Dmel\CG18493 – Serine protease K12H4.7 in Drosophila melanogaster

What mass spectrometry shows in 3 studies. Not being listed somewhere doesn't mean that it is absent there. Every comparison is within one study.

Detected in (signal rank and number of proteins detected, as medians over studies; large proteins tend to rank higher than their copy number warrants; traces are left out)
  larva; no. 2700 of 5100 (2 studies, 2400 to 3100)

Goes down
  P. entomophila infection (16 h) vs uninfected [dissected guts of adult male Drosophila melanogaster]: 7.3× (n=5)
  P. entomophila infection (16 h) vs uninfected [dissected guts of adult female Drosophila melanogaster]: 7.8× (n=5)